**Saccharomyces cerevisiae NAF1 (H/ACA ribonucleoprotein complex non-core subunit NAF1)**

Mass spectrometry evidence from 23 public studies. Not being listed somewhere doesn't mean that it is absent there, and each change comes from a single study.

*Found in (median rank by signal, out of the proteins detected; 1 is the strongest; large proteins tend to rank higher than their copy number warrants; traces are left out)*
• cultured cells  no. 1900 of 3500 (18 studies, middle half 1700 to 2200)

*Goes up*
• 30 min recovery vs YPE growth, wild type [Saccharomyces cerevisiae cells]: 2.7-fold (n=3)
• 2 h recovery vs YPE growth, wild type [Saccharomyces cerevisiae cells]: 3.5-fold (n=3)

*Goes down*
• tunicamycin (4 h) vs untreated [wild-type Saccharomyces cerevisiae cells grown in SCD medium]: quantified only in WT untreated (n=4)
• nitrogen limitation (C/N 30) vs carbon limitation [Saccharomyces cerevisiae chemostat cultures at dilution rate 0.2 per hour]: 1.7-fold (n=2)
• nitrogen limitation (C/N 50) vs carbon limitation [Saccharomyces cerevisiae chemostat cultures at dilution rate 0.2 per hour]: 2.1-fold (n=2)
• nitrogen limitation (C/N 115) vs carbon limitation [Saccharomyces cerevisiae chemostat cultures at dilution rate 0.2 per hour]: 3.1-fold (n=2)

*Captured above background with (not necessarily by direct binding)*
• eGFP-Atg8 pull-down vs untagged control [anti-GFP pull-downs from rapamycin-treated Saccharomyces cerevisiae cells]: 2-fold (n=4)
• EWS::FLI1-expressing cells vs empty plasmid cells, anti-EWSR1 pull-down [anti-EWSR1 immunoprecipitates from Saccharomyces cerevisiae cells]: 4.1-fold (n=3)

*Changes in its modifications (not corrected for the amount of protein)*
• S255 phosphorylation (P53919): nocodazole mitotic arrest (90 min) vs early S-phase (30 min) after release from G1 [W303 Saccharomyces cerevisiae cells synchronized in G1 with alpha factor and released]: 1.4-fold lower (n=3)
• S255 phosphorylation (P53919): starvation vs exponential growth [Saccharomyces cerevisiae BY4741 cells]: 6.5-fold lower (n=2)